Title: Morc1 MORC family CW-type zinc finger protein 1, Mus musculus [Q9WVL5]

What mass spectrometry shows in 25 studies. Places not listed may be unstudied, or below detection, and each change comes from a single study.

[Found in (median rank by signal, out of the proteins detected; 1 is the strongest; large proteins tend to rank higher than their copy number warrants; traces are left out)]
* spermatogonia [rank 3000 of 7300 (1 study)]
* NIH-3T3 cells [rank 3200 of 6800 (1 study)]
* pluripotent stem cells [rank 3200 of 7000 (1 study)]
* embryonic stem cells [rank 3200 of 5700 (15 studies, middle half 2400 to 3500)]
* gastruloids [rank 3000 of 5000 (1 study)]
* CGR8 cells [rank 3500 of 6000 (1 study)]
* ML-1 cells [rank 3900 of 7000 (1 study)]
* E0771 cells [rank 4000 of 6000 (1 study)]

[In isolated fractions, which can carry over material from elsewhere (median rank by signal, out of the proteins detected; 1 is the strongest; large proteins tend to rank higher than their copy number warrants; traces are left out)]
* embryonic stem cells, chromatin [rank 1900 of 7900 (1 study)]

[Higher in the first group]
* mouse embryonic stem cells (E14TG2a) differentiated towards epiblast-like cells | 24 h of epiblast-like cell induction vs untreated | 1.9-fold (n=4)
* mouse E14Tg2a embryonic stem cells | CHIR99021 only (PD0325901 withdrawn) for 1 day vs 2iL | 1.7-fold (n=3)

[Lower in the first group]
* mouse embryonic stem cells (E14TG2a) differentiated towards epiblast-like cells | 72 h of epiblast-like cell induction vs untreated | 7.3-fold (n=4)
* mouse E14Tg2a embryonic stem cells | serum/LIF steady state vs 2iL ground state | 2-fold (n=3)
* 46C mouse embryonic stem cells | 2i + LIF medium vs serum + LIF medium | 1.7-fold (n=2)
* epiblast-like cells differentiated for 48 h from mouse J1 embryonic stem cells vs naive mouse J1 embryonic stem cells cultured in 2i/LIF | epiblast-like cells (48 h differentiation) vs naive embryonic stem cells, both wild type | 5.9-fold (n=3)
* mouse embryonic stem cell-derived gastruloids | 72 h vs 0 h | quantified only in 0 h (n=3)
* mouse embryonic stem cell-derived gastruloids | 96 h vs 0 h | quantified only in 0 h (n=3)
* mouse embryonic stem cell-derived gastruloids | 120 h vs 0 h | quantified only in 0 h (n=3)
* mouse embryonic stem cell-derived gastruloids | 48 h vs 0 h | 1.5-fold (n=3)
* sorted male germ cells from mouse testis | early diplotene vs late pachytene spermatocytes | quantified only in Late pachytene (n=3)

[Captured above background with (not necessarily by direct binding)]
* streptavidin pull-downs of biotinylated proteins from nuclei of mouse embryonic stem cells | full-length ZFP57-TurboID pull-down vs TurboID alone | 4.3-fold (n=4)

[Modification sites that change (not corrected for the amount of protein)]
* S609 phosphorylation (Q9WVL5): mouse embryonic stem cells (E14TG2a) differentiated towards epiblast-like cells | 30 min of epiblast-like cell induction vs untreated | 5-fold lower (n=4)
* S609 phosphorylation (Q9WVL5): mouse embryonic stem cells (E14TG2a) differentiated towards epiblast-like cells | 1 h of epiblast-like cell induction vs untreated | 3.8-fold lower (n=4)
* S763 phosphorylation (Q9WVL5): mouse embryonic stem cells grown in SILAC medium | cisplatin (5 µM, 4 h) vs untreated | 1.8-fold higher (n=6)
* S763 phosphorylation (Q9WVL5): mouse embryonic stem cells grown in SILAC medium | etoposide (0.5 µM, 4 h) vs untreated | 2-fold lower (n=2)
* S946 phosphorylation (Q9WVL5): mouse embryonic stem cells (E14TG2a) differentiated towards epiblast-like cells | 72 h of epiblast-like cell induction vs untreated | quantified only in 0 min (n=4)
* S949 phosphorylation (Q9WVL5): mouse embryonic stem cells (E14TG2a) differentiated towards epiblast-like cells | 72 h of epiblast-like cell induction vs untreated | quantified only in 0 min (n=4)